Myh8, Myosin-8, Mus musculus

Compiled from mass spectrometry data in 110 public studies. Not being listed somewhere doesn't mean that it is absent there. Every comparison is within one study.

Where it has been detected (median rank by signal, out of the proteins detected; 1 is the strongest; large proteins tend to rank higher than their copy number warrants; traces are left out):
back skin; no. 3 of 3600 (1 study)
forepaw; no. 9 of 3500 (1 study)
diaphragm; no. 13 of 6100 (1 study)
tibialis anterior muscle; no. 8 of 1900 (3 studies, 7 to 47)
quadriceps muscle; no. 60 of 3700 (2 studies, 37 to 82)
triceps brachii muscle; no. 44 of 2000 (1 study)
tendon; no. 64 of 3000 (2 studies, 46 to 81)
gastrocnemius muscle; no. 53 of 1800 (5 studies, 15 to 140)
flexor digitorum brevis muscle; no. 70 of 1700 (1 study)
soleus muscle; no. 97 of 2500 (6 studies, 24 to 410)
skeletal muscle; no. 120 of 3000 (14 studies, middle half 23 to 600)
skeletal muscle fibers; no. 100 of 1800 (1 study)
colon (Mus musculus with Citrobacter rodentium); no. 180 of 4700 (1 study)
muscle; no. 170 of 3500 (3 studies, 62 to 460)
bone marrow; no. 250 of 5800 (2 studies, 110 to 390)
rectus femoris muscle; no. 190 of 2700 (1 study)
C2C12 myotubes; no. 300 of 3600 (3 studies, 61 to 2200)
extensor digitorum longus muscle; no. 230 of 1600 (1 study)
brown adipose tissue; no. 540 of 4500 (6 studies, 130 to 3900)
peritoneal exudate cells; no. 570 of 4700 (1 study)
muscle stem cells; no. 660 of 5900 (2 studies, 120 to 1200)
sciatic nerve; no. 800 of 6400 (5 studies, 400 to 2800)
type II pneumocytes; no. 410 of 1600 (1 study)
neuroblastoma tumor; no. 990 of 8200 (2 studies, 270 to 1700)
skin; no. 570 of 2600 (4 studies, 17 to 1100)
efferent mesenteric lymph; no. 210 of 350 (1 study)
heart left ventricle; no. 840 of 3700 (2 studies, 460 to 1200)
cortical GFP-negative cells; no. 820 of 3200 (1 study)
cochlea; no. 520 of 1300 (1 study)
aortic root; no. 880 of 2400 (1 study)
tail tendon; no. 930 of 2300 (1 study)
primary myoblasts; no. 1300 of 4100 (1 study)
AML cells; no. 1600 of 5600 (1 study)
left ventricle; no. 1500 of 5100 (2 studies, 350 to 2700)
embryo head; no. 1900 of 7400 (1 study)
heart; no. 1600 of 4700 (12 studies, middle half 720 to 2600)
bone marrow neutrophils; no. 1500 of 3400 (1 study)
lung; no. 2000 of 5800 (6 studies, 52 to 3300)
cardiomyocytes; no. 1600 of 3700 (2 studies, 470 to 2800)
peripheral nerve; no. 1500 of 2900 (1 study)
prostate; no. 1600 of 3100 (2 studies, 940 to 2200)
fetal liver HSPCs; no. 1700 of 3300 (1 study)
microglia; no. 2700 of 7800 (2 studies, 1500 to 3900)
peritoneal mast cells; no. 2200 of 4700 (1 study)
subcutaneous white adipose tissue; no. 3300 of 5900 (2 studies, 2800 to 3800)
right ventricle; no. 3100 of 4900 (1 study)
bone marrow pro/pre-B cells; no. 2900 of 4200 (1 study)
stomach; no. 5100 of 7700 (1 study)
hepatoma cells; no. 5500 of 8600 (1 study)
kidney; no. 6600 of 11000 (1 study)

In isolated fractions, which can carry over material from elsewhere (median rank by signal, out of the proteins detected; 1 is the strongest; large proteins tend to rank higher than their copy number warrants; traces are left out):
skeletal muscle, insoluble fraction; no. 3 of 1800 (1 study)
skeletal muscle, myofibrillar fraction; no. 19 of 1100 (1 study)
lung, nuclear extract; no. 300 of 7400 (1 study)
tail tendon, soluble fraction; no. 180 of 2600 (1 study)
tail tendon, high salt/SDS extract; no. 120 of 1100 (1 study)
triceps brachii muscle, myofibrillar fraction; no. 120 of 460 (1 study)
liver, membranes; no. 440 of 1600 (1 study)

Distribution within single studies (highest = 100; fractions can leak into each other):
skeletal muscle 100, heart 16, telencephalon 11, lung 11, down to cerebellum 10
muscle-tendon junction 100, skeletal muscle 68, tendon 36
skeletal muscle 100, subcutaneous white adipose tissue 2, heart 2, stomach 1, down to bone marrow 1
paw skin 100, sciatic nerve 57, dorsal root ganglion 2

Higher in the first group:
LPS and IL-4 (24 h) vs naive — CD19+ B cells sorted from lymph nodes of adult C57BL/6 mice — 7.4x (n=3)
voluntary wheel running vs sedentary, female mice at ZT4 — biceps femoris muscle of young mice — 1.8x (n=3)
ERK inhibitor (24 h) vs DMSO — primary myoblasts isolated from mouse gastrocnemius muscle and expanded in culture — 25x (n=3)
CAG-TFAM overexpression vs control — skeletal muscle of C57BL/6N mice — 4.8x (n=4)

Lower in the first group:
T-cadherin siRNA vs control siRNA — C2C12 mouse myotubes — 2.3x (n=4)
geriatric vs young, both with control GFP adenovirus — muscle stem cells from geriatric mice, cultured for 72 h vs muscle stem cells from young mice, cultured for 72 h — 12x (n=3)
Ssbp1 knockout vs control — ultrapure mitochondria isolated from hearts of 17-week-old mice — 1.9x (n=5)

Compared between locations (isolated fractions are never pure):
GFP-positive interneurons vs GFP-negative cells, both from sham mice — Mus musculus — 2.2x lower (n=6)
heart vs skeletal muscle — Mus musculus — 6.4x lower (n=4)
type IIb vs type I fibers — myosin-heavy-chain-immunolabeled, laser-microdissected skeletal muscle fibers from soleus and tibialis anterior of wild-type mice — 3.4x higher (n=15)
tendon vs muscle-tendon junction — soleus muscle of mice, dissected into parts — 2.6x lower (n=4)